== Os11g0148500 (Pyruvate kinase 1, cytosolic) in Oryza sativa ==

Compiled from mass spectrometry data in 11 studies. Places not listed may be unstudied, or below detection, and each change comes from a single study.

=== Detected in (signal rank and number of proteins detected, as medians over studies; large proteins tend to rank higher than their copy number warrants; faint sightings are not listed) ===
- leaf (Oryza sativa with Magnaporthe oryzae): rank 49 of 2300 (1 study)
- shoot: rank 130 of 4300 (1 study)
- shoot (Oryza sativa with Rhizoctonia solani): rank 150 of 4300 (1 study)
- seedling: rank 170 of 4200 (1 study)
- leaf: rank 250 of 6200 (7 studies, 120 to 4700)
- seed: rank 350 of 6000 (1 study)
- anther: rank 200 of 1700 (1 study)
- leaf (Oryza sativa with Schizotetranychus oryzae): rank 250 of 510 (1 study)
- cultured cells: rank 810 of 1900 (1 study)

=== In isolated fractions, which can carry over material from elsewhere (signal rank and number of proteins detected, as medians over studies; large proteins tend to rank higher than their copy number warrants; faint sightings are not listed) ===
- shoot, extracellular vesicles: rank 340 of 3900 (1 study)
- shoot, extracellular vesicles (Oryza sativa with Rhizoctonia solani): rank 460 of 3300 (1 study)

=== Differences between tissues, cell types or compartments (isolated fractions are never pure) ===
- seed vs leaf [Oryza sativa]: 1.7× lower (n=3)